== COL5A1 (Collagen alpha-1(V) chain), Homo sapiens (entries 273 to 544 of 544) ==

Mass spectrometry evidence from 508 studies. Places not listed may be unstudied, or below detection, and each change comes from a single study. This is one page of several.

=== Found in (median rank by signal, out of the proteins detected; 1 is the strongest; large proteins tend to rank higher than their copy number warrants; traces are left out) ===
  dermal microvascular endothelial cells | rank 4500 of 6500 (1 study)
  OVCAR-3 cells | rank 4800 of 7300 (1 study)
  articular chondrocytes | rank 4800 of 7200 (1 study)
  colon organoids | rank 4900 of 7500 (1 study)
  hESC-derived organoids | rank 4800 of 7200 (1 study)
  SK-MEL-147 cells | rank 5100 of 8000 (1 study)
  MEL202 R625G-DEG cells | rank 5200 of 7900 (1 study)
  iPSC-derived astrocytes (Homo sapiens with JC polyomavirus) | rank 5100 of 7600 (1 study)
  PANC-1 cells | rank 5600 of 8600 (1 study)
  MDA-MB-468 cells | rank 7300 of 11000 (1 study)
  SK-MEL-28 cells | rank 7500 of 11000 (1 study)

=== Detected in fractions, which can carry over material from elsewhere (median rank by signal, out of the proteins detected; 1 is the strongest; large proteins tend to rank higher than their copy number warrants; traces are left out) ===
  bone marrow mesenchymal stromal cells, culture medium | rank 19 of 1100 (2 studies, 14 to 24)
  blood vessel organoids, secretome | rank 13 of 510 (1 study)
  amniotic mesenchymal stem cells, culture medium | rank 20 of 970 (1 study)
  mesenchymal stromal cells, extracellular vesicles | rank 32 of 2200 (1 study)
  bone marrow mesenchymal stem cells, culture medium | rank 20 of 760 (2 studies, 13 to 27)
  stem cells from human exfoliated deciduous teeth, culture medium | rank 34 of 2100 (1 study)
  mesenchymal stem cells, culture medium | rank 29 of 950 (1 study)
  adipose-derived stem cells, culture medium | rank 25 of 700 (1 study)
  adipocytes, culture medium | rank 39 of 1600 (1 study)
  amniotic fluid, depleted of abundant proteins (Homo sapiens with Human cytomegalovirus) | rank 33 of 960 (1 study)
  IMR-90 cells, culture medium | rank 18 of 270 (1 study)
  RL95-2 cells, extracellular vesicles | rank 42 of 1400 (1 study)
  amniotic epithelial cells, culture medium | rank 39 of 890 (1 study)
  adipose-derived mesenchymal stem cells, culture medium | rank 23 of 270 (1 study)
  LAPC-4 cells, extracellular vesicles | rank 120 of 5600 (1 study)
  glioblastoma cells, culture medium | rank 80 of 2400 (1 study)
  3D airway model, culture medium | rank 12 of 48 (1 study)
  ASC52telo cells, extracellular vesicles | rank 110 of 3700 (1 study)
  cancer-associated fibroblasts, culture medium | rank 86 of 2300 (2 studies, 58 to 110)
  lung, insoluble fraction | rank 67 of 1400 (1 study)
  dental pulp stem cells, culture medium | rank 89 of 2300 (1 study)
  umbilical vein endothelial cells, culture medium | rank 22 of 120 (1 study)
  adipose-derived mesenchymal stromal cells, culture medium | rank 62 of 870 (4 studies, 47 to 75)
  mesenchymal stromal cells, culture medium | rank 27 of 150 (1 study)
  engineered vascular tissue, ECM-enriched extract (guanidine) | rank 200 of 7800 (1 study)
  dermal fibroblasts, culture medium | rank 52 of 540 (3 studies, 23 to 240)
  3D bone model, culture medium | rank 110 of 2300 (1 study)
  glioblastoma cells, mitochondria-associated membranes | rank 200 of 7500 (1 study)
  iPSC-derived cardiomyocytes, culture medium | rank 97 of 1500 (1 study)
  SW1573 cells, culture medium | rank 78 of 970 (1 study)
  medulloblastoma cell lines, extracellular vesicles | rank 34 of 180 (1 study)
  T-47D cells, extracellular vesicles | rank 67 of 690 (1 study)
  brain microvascular endothelial cells, extracellular vesicles | rank 120 of 2200 (2 studies, 86 to 160)
  skin fibroblasts, extracellular vesicles | rank 65 of 520 (1 study)
  endometrial stromal cells, culture medium | rank 71 of 620 (1 study)
  iPSC-derived cardiac fibroblast matrix, decellularized extracellular matrix | rank 230 of 5700 (1 study)
  H2228 cells, culture medium | rank 110 of 1300 (1 study)
  cardiac progenitor cells, extracellular vesicles | rank 98 of 960 (2 studies, 52 to 140)
  JEG-3 cells, extracellular vesicles | rank 130 of 1600 (1 study)
  HUVEC, culture medium | rank 180 of 3100 (1 study)
  SW1353 cells, ribosomes | rank 66 of 360 (1 study)
  hBMSC-TERT cells, culture medium | rank 54 of 180 (1 study)
  osteochondral explant culture medium, culture medium | rank 86 of 450 (1 study)
  HS-5 cells, culture medium | rank 210 of 1900 (1 study)
  MDA-MB-231 cells, culture medium | rank 230 of 2300 (4 studies, 140 to 500)
  JEG-3 cells, extracellular vesicles (Homo sapiens with Zika virus) | rank 200 of 1600 (1 study)
  PANC-1 cells, culture medium | rank 170 of 1200 (1 study)
  HEK293 cells, culture medium | rank 180 of 1300 (1 study)
  pancreatic stellate cells, culture medium | rank 230 of 2100 (1 study)
  myotubes, culture medium | rank 250 of 2500 (1 study)
  adipocytes, mitochondria | rank 230 of 2000 (1 study)
  MDA-MB-231 cells, extracellular vesicles | rank 200 of 1600 (4 studies, 160 to 290)
  iPSC-derived astrocytes, culture medium | rank 310 of 3100 (1 study)
  fibroblasts, culture medium | rank 180 of 970 (2 studies, 60 to 290)
  fibroblasts, organelles | rank 520 of 6700 (1 study)
  vascular smooth muscle cells, extracellular vesicles | rank 170 of 740 (1 study)
  LN-308 cells, culture medium | rank 210 of 1100 (1 study)
  lung fibroblasts, extracellular matrix | rank 200 of 850 (1 study)
  kidney tubulointerstitium, extracellular matrix-enriched fraction | rank 270 of 1500 (1 study)
  fibroblasts, organelles (Homo sapiens with Murine respirovirus) | rank 580 of 6700 (1 study)
  dermal fibroblasts, extracellular matrix | rank 270 of 1400 (1 study)
  keratinocytes, culture medium | rank 280 of 1400 (2 studies, 150 to 420)
  placenta, extracellular matrix | rank 250 of 1100 (1 study)
  breast fibroblasts, extracellular vesicles | rank 260 of 1100 (1 study)
  glomerulus, extracellular matrix-enriched fraction | rank 250 of 1100 (1 study)
  AC16 cells, extracellular vesicles | rank 350 of 2000 (1 study)
  fibroblasts, nucleus | rank 690 of 6600 (1 study)
  HCC4006 cells, culture medium | rank 250 of 850 (1 study)
  liver, RIPA-insoluble fraction | rank 340 of 1600 (1 study)
  fibroblasts, nucleus (Homo sapiens with Murine respirovirus) | rank 730 of 6600 (1 study)
  1411H cells, culture medium | rank 290 of 990 (1 study)
  HNSCC cell lines, culture medium | rank 520 of 3000 (1 study)
  HFFF-TERT fibroblasts, cell surface | rank 340 of 1200 (1 study)
  HF-TERT fibroblasts, cell surface (Homo sapiens with human cytomegalovirus) | rank 410 of 1700 (1 study)
  HEK293T cells, culture medium | rank 390 of 1600 (1 study)
  U2OS cells, mitochondria | rank 460 of 2100 (1 study)
  trophectoderm stem cells, extracellular vesicles | rank 500 of 2300 (1 study)
  trophectoderm stem cells, nanovesicles | rank 500 of 2100 (1 study)
  aorta, anion exchange late peak | rank 470 of 1700 (1 study)
  lung cancer cell lines, culture medium | rank 740 of 4100 (1 study)
  MCF-7 cells, extracellular vesicles | rank 620 of 2400 (2 studies, 590 to 660)
  fibroblasts, mitochondria | rank 670 of 2300 (1 study)
  colorectal cancer cell lines, culture medium | rank 920 of 4100 (1 study)
  HEK293T cells, extracellular vesicles | rank 980 of 4200 (1 study)
  pancreatic cancer cell lines, culture medium | rank 1000 of 4100 (1 study)
  engineered vascular tissue, soluble extract | rank 1500 of 8100 (1 study)
  foreskin fibroblasts, nucleus | rank 1200 of 4500 (1 study)
  LS1034 cells, culture medium | rank 1400 of 5700 (1 study)
  foreskin fibroblasts, cytoplasm | rank 1400 of 5900 (1 study)
  IMR-90 cells, insoluble fraction | rank 1700 of 7300 (1 study)

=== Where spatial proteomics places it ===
  endoplasmic reticulum (UniProt gives secreted and extracellular space) | MRC-5 cells, HFFF2 cells
  lysosome (UniProt gives secreted and extracellular space) | MRC-5 cells, fibroblasts

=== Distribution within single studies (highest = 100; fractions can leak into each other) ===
  central nervous system cancer cell lines 100, bone cancer cell lines 71, soft tissue cancer cell lines 62, autonomic ganglia cancer cell lines 32, down to haematopoietic and lymphoid cancer cell lines 6
  BT-549 cells 100, HCC1937 cells 26, HCC70 cells 21, HCC1954 cells 20, down to SK-BR-3 cells 14
  MDA-MB-157 cells 100, SUM149PT cells 17, BT-20 cells 13, HCC38 cells 10, down to T47D cells 8
  BT-549 cells 100, MDA-MB-231 cells 23, HCC1937 cells 22, HCC2157 cells 17, down to MDA-MB-468 cells 15
  hepatic stellate cells 100, liver sinusoidal endothelial cells 8, Kupffer cells 1
  foreskin fibroblasts 100, embryoid bodies 33, induced pluripotent stem cells 11
  foreskin fibroblasts 100, embryoid bodies 44, embryonic stem cells 20
  foreskin fibroblasts 100, embryoid bodies 44, embryonic stem cells 23
  RPMI-8402 cells 100, REH cells 90, TMD5 cells 51, HAL-01 cells 44, down to MOLT-16 cells 6
  iPSC-derived endothelial cells 100, HUVEC 18, induced pluripotent stem cells 3
  SNU-182 cells 100, SNU-387 cells 27, Huh7 cells 6, Hep3B cells 6, down to PLC/PRF/5 cells 1
  LPS141 cells 100, NCI-H1975 cells 49, SK-MEL-147 cells 16, BLM cells 5
  cancer-associated fibroblasts culture medium 100, lung cancer cell lines culture medium 23, colorectal cancer cell lines culture medium 20, pancreatic cancer cell lines culture medium 18
  GAMG cells 100, U2OS cells 9, HepG2 cells 5, A549 cells 3, down to MCF7 cells 1
  GIN8 cells membranes 100, astrocytes membranes 85, GIN28 cells membranes 70, GIN31 cells membranes 41
  pancreatic stellate cells 100
  gastric tumor stroma 100, gastric tumor tissue immune cells 46
  fractions of MDA-MB-231 cells: small extracellular vesicles 100, large extracellular vesicles 22, motile vesicles 4, blebbisomes 3

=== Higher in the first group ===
  human 1BR3-hTERT immortalized fibroblasts; 6 Gy irradiation (48 h) vs untreated, in PBRM1 knockout cells: 2.1× (n=2)
  culture medium of human articular cartilage explants; inflammatory cytokines (TNF-alpha, IL-6, sIL-6R) vs untreated: 6.7× (n=3, technical repeats)
  human ASC/TERT1 adipose-derived mesenchymal stem cells carrying an empty vector; osteogenic induction for 14 days vs growth medium (day 0), mock control cells: 3.1× (n=3)
  human ASC/TERT1 adipose-derived mesenchymal stem cells carrying a control shRNA vector; osteogenic induction for 14 days vs growth medium (day 0), control shRNA cells: 1.9× (n=3)
  extracellular vesicles from conditioned medium of human bone marrow mesenchymal stromal cells vs extracellular vesicles prepared from unconditioned platelet lysate-supplemented culture medium; active MSC-EV preparations vs platelet lysate EV control: 8.8× (n=3)
  human BT-549 breast cancer cells vs human MCF-10A breast epithelial cells; BT-549 triple-negative breast cancer cells vs non-tumorigenic MCF-10A cells: 10× (n=9)
  brain microvessels isolated from post-mortem human cortex; development group (neonates and infants) vs children and adults: 7.6× (n=10)
  cultured human cells (FamB set); Torin vs DMSO: 1.4× (n=4)
  embryoid bodies differentiated from human hi12 iPSCs vs human hi12 induced pluripotent stem cells; embryoid bodies vs iPSCs: 2.9× (n=3)
  embryoid bodies differentiated from human H9 embryonic stem cells vs human H9 embryonic stem cells; embryoid body differentiation vs undifferentiated stem cells: 2.2× (n=3)
  embryoid bodies differentiated from human HS980 embryonic stem cells vs human HS980 embryonic stem cells; embryoid body differentiation vs undifferentiated stem cells: 1.8× (n=3)
  conditioned medium of patient-derived human glioblastoma cell lines MGG4, MGG6 and MGG8; differentiated glioma cells vs glioma stem-like cells: quantified only in differentiated cells (n=3)
  human HEK293 cells; ATP5F1B knockout vs wild type: quantified only in ATP5F1B KO (n=3)
  extracellular vesicles from human HEK-293T cells; TSPAN2 overexpression vs CD63 overexpression: 1.6× (n=3)
  human Hs578T breast cancer cells; CD44 siRNA knockdown vs control: 1.3× (n=3)
  human HT-1080 fibrosarcoma cells; RSL3 vs vehicle (DMSO): 1.4× (n=3)
  human IMR90 lung fibroblasts; replicative senescent vs proliferative cells: 1.6× (n=4)
  H9 human embryonic stem cells differentiating into induced neurons by NGN2 induction; day 1 vs day 0 of neuronal differentiation: 1.3× (n=2)
  H9 human embryonic stem cells differentiating into induced neurons by NGN2 induction; day 2 vs day 0 of neuronal differentiation: 2.6× (n=2)
  H9 human embryonic stem cells differentiating into induced neurons by NGN2 induction; day 4 vs day 0 of neuronal differentiation: 2.3× (n=2)
  H9 human embryonic stem cells differentiating into induced neurons by NGN2 induction; day 6 vs day 0 of neuronal differentiation: 2.2× (n=2)
  decellularized extracellular matrix deposited by iPSC-derived cardiac fibroblasts; pro-fibrotic conditions (no bFGF, higher seeding density) vs control (bFGF): 4.9× (n=3)
  human iPSC-derived cardiomyocytes; day 60 vs day 5 of maturation, wild type: 8.4× (n=3)
  human iPSC-derived cardiomyocytes; day 60 vs day 5 of maturation, cTnC D65A mutant: 6.1× (n=3)
  human iPSC-derived endothelial cells vs human induced pluripotent stem cells; iPSC-derived endothelial cells (day 21) vs undifferentiated iPSCs: 31× (n=3)
  human KOLF2.1J iPSCs differentiated into neurons in culture; day 3 of neuronal differentiation vs undifferentiated iPSCs: quantified only in day 3 (n=5)
  human Ff-I01 iPSCs differentiated into hepatocyte-like cells in 2D culture; day 4 of differentiation vs day 0 iPSCs: 6.2× (n=2)
  human Ff-I01 iPSCs differentiated into hepatocyte-like cells in 2D culture; day 7 of differentiation vs day 0 iPSCs: 2.8× (n=3)
  human Ff-I01 iPSCs differentiated into hepatocyte-like cells in 2D culture; day 9 of differentiation vs day 0 iPSCs: 3× (n=3)
  human Ff-I01 iPSCs differentiated into hepatocyte-like cells in 2D culture; day 11 of differentiation vs day 0 iPSCs: 4.8× (n=3); this study has 3 more such comparisons
  kidney organoids differentiated from human induced pluripotent stem cells; day 34 vs day 22 of differentiation: 6.3× (n=3)
  culture medium of human kidney PDGFRβ+ mesenchymal cells; TGF-β1 (48 h) vs untreated: 2.1× (n=3)
  culture medium of human kidney PDGFRβ+ mesenchymal cells; TGF-β1 (72 h) vs untreated: 2.4× (n=3)
  culture medium of human kidney PDGFRβ+ mesenchymal cells; TGF-β1 (96 h) vs untreated: 2.2× (n=3)
  primary human kidney proximal tubular epithelial cells (hTECs) expanded in culture; TGF-β for 48 h (samples labelled tgfb_1ug) vs untreated: 1.3× (n=3)
  primary human kidney proximal tubular epithelial cells (hTECs) expanded in culture; TGF-β for 48 h (samples labelled tgfb_2ug) vs untreated: 1.3× (n=3)
  immortalized human KM155C25 skeletal muscle satellite cells; differentiation day 4 (96 h) vs proliferating myoblasts (day -1): 1.5× (n=3)
  RIPA-insoluble protein fraction of human liver tissue; severe alcohol-related hepatitis vs healthy liver: 6.8× (n=11)
  liver tissue of adults; autoimmune hepatitis vs metabolic dysfunction-associated steatotic liver disease: 1.6× (n=15)
  lung tissue of non-small cell lung cancer patients; lung tumor vs normal tumor-adjacent tissue: 2× (n=25)
  human LX2 hepatic stellate cells; TGFb vs serum-free medium alone: 4.8× (n=3)
  conditioned medium of human LX-2 hepatic stellate cell line; TGF-β1 vs untreated: 3.2× (n=4)
  human MDA-MB-231 breast cancer cells; palbociclib (7 days) vs DMSO, in serum-containing medium: 3.1× (n=2)
  human MDA-MB-231 breast cancer cells; palbociclib (7 days) vs DMSO, serum-free medium for the last 24 h: 2× (n=3)
  human MEL202 uveal melanoma cells with SF3B1 R625G mutation; talazoparib (50 nM, 48 h) vs DMSO: 1.4× (n=3)
  primary human myotubes differentiated in culture from skeletal muscle myoblasts in serum-free medium; day 10 vs day 1 of differentiation, with IGF1: 2.1× (n=4)
  conditioned medium of immortalized Duchenne muscular dystrophy human myotubes; TGFb1 (20 ng/ml, 5 h) vs untreated, both with control siRNA: 5.7× (n=3)
  conditioned medium of immortalized Duchenne muscular dystrophy human myotubes; TGFb1 (20 ng/ml, 5 h) vs untreated, both with SETDB1 knockdown: 4.6× (n=3)
  conditioned medium of placenta-derived mesenchymal stromal cells from human donors; IL-1β priming vs unprimed: 1.6× (n=3)
  human RD embryonal rhabdomyosarcoma cells; STAU1 knockdown vs control: 16× (n=3)
  normal skin tissue adjacent to keloid scars from patients; keloid scar vs adjacent normal skin: 3.1× (n=6)
  human U2OS cells; Bardoxolone vs DMSO: 1.5× (n=4)
  urine of adult people; CKD stage 3 vs healthy controls: 13× (n=6)
  urine of adult people; CKD stage 5 vs healthy controls: 38× (n=6)
  uterine fibroid tissue from women undergoing surgery vs uterine myometrium tissue from women undergoing surgery for uterine fibroids; fibroid vs myometrium: 1.7× (n=39)
  human WI-38 fibroblast cells; aging vs control: 2×

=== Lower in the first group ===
  adrenal gland tissue from children; adrenocortical tumour vs normal adrenal tissue: 2.4× (n=32)
  albumin-depleted amniotic fluid from pregnant women; about 26 weeks vs about 20 weeks of gestation: 1.9× (n=7)
  albumin-depleted amniotic fluid from pregnant women; about 31-33 weeks vs about 20 weeks of gestation: 2.1× (n=7)
  extracellular vesicles isolated from human amniotic fluid; term vs second trimester gestation: 2.4× (n=6)
  concentrated conditioned medium of human bone marrow-derived multipotent stromal cells cultured in serum-free medium; CHIR99021 plus IFN-gamma vs untreated: 1.5× (n=4)
  laser-capture microdissected lobular epithelium and peri-lobular stroma from breast tissue of premenopausal women; ulipristal acetate (12 weeks) vs before treatment: 1.9× (n=4)
  cerebrospinal fluid from human patients; subarachnoid hemorrhage vs control: 1.8× (n=4)
  extracellular vesicles isolated from the interstitium of human colon tissue; colon tumour vs non-tumour mucosa: 6.9× (n=10)
  cultured human cells (FamB set); Torin plus ATR inhibitor vs Torin alone: 1.5× (n=4)
  secreted proteins in conditioned medium of cultured human cells; STM METTL3 inhibitor vs DMSO: 1.5× (n=4)
  secreted proteins in serum-free culture supernatant of primary human dermal fibroblasts; P2 + P5 peptides vs untreated: 8.4× (n=3)
  normal human dermal fibroblasts cultured in vitro; conversion into adipocyte-like cells vs non-converted fibroblasts: 3.6× (n=6)
  cultured human dermal microvascular endothelial cells from foreskin; 100 µM vemurafenib vs DMSO control (1 h): 1.3× (n=3)
  human neural stem cells differentiated in culture for 14 days vs human neural stem cells in culture; 14 days of differentiation (PBS) vs undifferentiated: 1.6× (n=3)
  adipocytes differentiated in culture from stromal vascular fraction cells of human subcutaneous adipose tissue; rosiglitazone vs solvent control: 3.6× (n=7)
  nuclear fraction of primary human foreskin fibroblasts; HSV-1 RF (3 h) vs mock: 2.2× (n=3)
  human HEK293 cells; BI03058451 (1 µM, 24 h) vs DMSO: 2× (n=3)
  human HEK293 cells; cycloheximide (100 µg/ml, 24 h) vs DMSO: 2.1× (n=3)
  human HEK293 cells; CC-885 (1 µM, 24 h) vs DMSO: 2.1× (n=3)
  human HFF-1 foreskin fibroblasts; HCMV infection (48 h) vs mock, in wild-type cells: 3.5× (n=4)
  human HFF-1 foreskin fibroblasts; HCMV infection (72 h) vs mock, in wild-type cells: 3.7× (n=4)
  human HFF-1 foreskin fibroblasts; HCMV infection (48 h) vs mock, in ZAP knockout cells: 2.2× (n=4)
  human HFF-1 foreskin fibroblasts; HCMV infection (72 h) vs mock, in ZAP knockout cells: 3.1× (n=4)
  human HFF-1 foreskin fibroblast cells; monkeypox virus infection (24 h) vs mock infection (24 h): quantified only in mock 24 h (n=5)
  human HFFF-TERT fibroblasts; vaccinia virus 6 h vs 18 h mock: 1.3× (n=3)
  human HFFF-TERT fibroblasts; vaccinia virus 12 h vs 18 h mock: 1.8× (n=3)
  human HFFF-TERT fibroblasts; vaccinia virus 18 h vs 18 h mock: 2.7× (n=3)
  human HFFF-TERT telomerase-immortalised foreskin fibroblasts; MVA infection (4 h) vs mock-infected: 1.3× (n=2)
  human HFFF-TERT telomerase-immortalised foreskin fibroblasts; MVA infection (8 h) vs mock-infected: 1.8× (n=2)
  human HFFF-TERT telomerase-immortalised foreskin fibroblasts; MVA infection (12 h) vs mock-infected: 2.5× (n=2)
  human HFFF-TERT telomerase-immortalised foreskin fibroblasts; MVA infection (18 h) vs mock-infected: 2.4× (n=2)
  human HFFF-TERT telomerase-immortalised foreskin fibroblasts; MVA infection with cytosine arabinoside (18 h) vs mock-infected: 2.3× (n=2)
  human HMC3 microglial cells; narciclasine (24 h) vs DMSO: 12× (n=3)
  human HMC3 microglial cells; Torin2 (24 h) vs DMSO: 9.3× (n=3)
  human HT-1080 fibrosarcoma cells; elesclomol with CuCl2 vs vehicle (DMSO): 1.3× (n=3)
  proliferative early-passage human IMR90 lung fibroblasts; Inflachromene (5 days) vs untreated: 2.3× (n=3)
  proliferative early-passage human IMR90 lung fibroblasts; DMAG-17 (3 days) vs untreated: 1.6× (n=3)
  proliferative early-passage human IMR90 lung fibroblasts; hydrogen peroxide (2 h, lysed 24 h later) vs untreated: 2.1× (n=3)
  human IMR90 lung fibroblasts; 8 uM Bortezomib (4 h) vs untreated, proliferative cells: 1.5× (n=4)
  H9 human embryonic stem cells differentiating into induced neurons by NGN2 induction; day 12 vs day 0 of neuronal differentiation: 1.5× (n=2)
  immortalized human KM155C25 skeletal muscle satellite cells; differentiation day 1 (24 h) vs proliferating myoblasts (day -1): 1.5× (n=3)
  human LX2 hepatic stellate cells; 25% cell-free amniotic fluid vs serum-free medium alone: 11× (n=3)
  human LX2 hepatic stellate cells; A-83-01 vs no inhibitor, both with TGFb: 1.8× (n=3)
  human LX2 hepatic stellate cells; 25% cell-free amniotic fluid vs none, both with TGFb: 11× (n=3)
  human MCF7 breast cancer cells; STARD7 shRNA knockdown vs control shRNA: 1.7× (n=3)
  human MDA-MB-231 triple-negative breast cancer cells; TR-57 (150 nM, 48 h) vs DMSO vehicle: 2.8× (n=11)
  human MRC-5 lung fibroblast cells; baicalein vs control, both stimulated with TGF-β1: 2.1× (n=3)
  immortalized human skeletal muscle cells (7304.1 line) in differentiation medium vs immortalized human skeletal muscle cells (7304.1 line) in proliferation medium; differentiation medium vs proliferation medium: 2.3× (n=3)
  pancreatic cells differentiated in vitro from human embryonic stem cell line HUES8; day 59 duct-like organoids vs day 13 pancreatic progenitors: 2.1× (n=3)
  conditioned medium of human pancreatic stellate cells; SHP099 vs DMSO: 1.6× (n=3)
  in vitro differentiated human SGBS adipocytes; 10 µM TBBPA vs DMSO (8 days): 2.6× (n=4)
  in vitro differentiated human SGBS adipocytes; 10 µM TCBPA vs DMSO (8 days): 1.6× (n=4)
  human SH-SY5Y neuroblastoma cells; differentiated vs undifferentiated, wild type: quantified only in Undiff WT (n=3)
  human SH-SY5Y neuroblastoma cells; differentiation for 10 days vs undifferentiated, wild type: 2.5× (n=3)
  full-thickness skin biopsies from leg wounds of healthy older adults; 2 days after wounding vs 1 day after wounding: 1.6× (n=14)
  full-thickness skin biopsies from leg wounds of healthy older adults; 7 days after wounding vs 1 day after wounding: 1.5× (n=14)
  human SK-N-BE2 neuroblastoma cells expressing Cas9; MPP8 knockout vs non-targeting control: 1.7× (n=3)
  culture supernatant of human THP-1 cells; TNF plus cycloheximide (24 h) vs before treatment: 3.1× (n=4)
  chromatin fraction of human U2OS cells; H2O2 (60 min) vs untreated: 2× (n=4)
  human U2OS cells; EL133 vs Bardoxolone: 1.6× (n=4)
  urine of adult people; pulmonary tuberculosis vs lung cancer: 2.6× (n=15)
  tissue-engineered human veins; reconditioning with whole blood vs decellularized: 1.8× (n=15)
  human WPMY-1 prostate stromal cells; miR-141 overexpression vs scrambled control: 1.9× (n=3)

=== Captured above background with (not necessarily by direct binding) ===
  engineered vascular tissues (fibrin-based 3D hydrogels) from primary human aortic smooth muscle cells, deglycosylated; guanidine-extracted ECM-enriched fraction vs tissue lysis buffer soluble fraction: 7.9× (n=7)
  streptavidin pull-downs from human primary fibroblasts expressing PRSS35-BirA-HA; PRSS35-BirA-HA induced with doxycycline vs uninduced vehicle control: quantified only in Dox PRSS35-BirA (n=3)
  biotinylated DNA pull-downs from nuclear extracts of human glioblastoma stem cells; IQGAP3 promoter region 1 DNA pull-down vs control pull-down: 8.3× (n=2)
  biotinylated DNA pull-downs from nuclear extracts of human glioblastoma stem cells; IQGAP3 promoter region 2 DNA pull-down vs control pull-down: 6.6× (n=2)
  streptavidin pull-downs of biotinylated proteins from human MRC-5/hTERT lung fibroblasts expressing TurboID fusions; IFNAR1-TurboID vs Lyn11-GFP-TurboID, both with IFN-α2 for 20 min: quantified only in IFNAR1 20 min (n=3)
  streptavidin pull-downs of biotinylated proteins from human MRC-5/hTERT lung fibroblasts expressing TurboID fusions; IFNAR1-TurboID vs Lyn11-GFP-TurboID, both with IFN-α2 for 60 min: quantified only in IFNAR1 60 min (n=3)
  RNA pull-downs from differentiated primary human skeletal muscle myotubes; TMEM9B-AS1 RNA pull-down vs negative control RNA pull-down: 9.5× (n=3)

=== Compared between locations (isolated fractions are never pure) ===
  guanidine-HCl extracts of thoracic aortic aneurysm tissue from patients; anion exchange late peak vs early peak: 3.9× higher (n=3)
  guanidine-HCl extracts of thoracic aortic aneurysm tissue from patients; anion exchange late peak vs protein extract: 21× higher (n=4)
  Homo sapiens ascites; EV-rich SEC fraction vs bulk protein SEC fraction: 9.9× higher (n=12)
  Homo sapiens culture medium; CAF secretome vs colorectal cancer cell secretome: 4.6× higher (n=9)
  Homo sapiens; cancer-associated fibroblasts vs cancer cell lines: 180× higher (n=3)
  Homo sapiens cardiac progenitor cells extracellular vesicles; P1 subpopulation vs unfractionated bulk sEVs: 55× lower (n=4)
  small extracellular vesicles from human cardiac progenitor cell cultures, SEC-separated; P1 vs P2 subpopulation: 65× lower (n=4)
  Homo sapiens extracellular vesicles; cerebrospinal fluid vs blood plasma, medulloblastoma patients: 3.7× higher (n=3)
  Homo sapiens; fibroblasts vs embryonic stem cells: 4.2× higher (n=3)
  Homo sapiens; fibroblastic focus vs adjacent alveoli: 8.7× higher (n=6)
  laser-capture microdissected formalin-fixed lung tissue from humans; fibroblastic foci vs IPF alveoli: 5.1× higher (n=12)
  Homo sapiens; fibroblasts vs iPSCs: 9.2× higher (n=3)
  Homo sapiens; foreskin fibroblasts vs H9 embryonic stem cells: 4.9× higher (n=3)
  Homo sapiens; foreskin fibroblasts vs HS980 embryonic stem cells: 4.3× higher (n=3)
  Homo sapiens; tumor cell regions vs cancer-associated fibroblast regions: quantified only in CAFs (n=3)
  Homo sapiens; immortalized HCMEC/D3 cells vs primary HBMVEC: 5.4× lower (n=3)
  extracellular vesicles from human MDA-MB-231 breast cancer cells; MoVes vs small EVs: 24× lower (n=3)
  serum-free conditioned medium of human MRC5 lung fibroblasts; extracellular vesicle fraction vs soluble factor fraction: 2× higher (n=5)
  Homo sapiens; stroma vs tumor epithelium: 8.8× higher (n=15)
  Homo sapiens; skull vs vertebra: 4.9× higher (n=15)
  Homo sapiens; tumor cell compartment vs stroma compartment, primary tumor: 27× lower (n=12)
  Homo sapiens; subacromial bursa vs supraspinatus tendon: 2.6× lower (n=7)
  Homo sapiens; fibroblast-like synoviocytes vs mesenchymal stromal cells: 7.4× lower (n=5)
  Homo sapiens trophectoderm stem cells; extracellular vesicles vs whole cell lysate: 1.5× higher (n=6)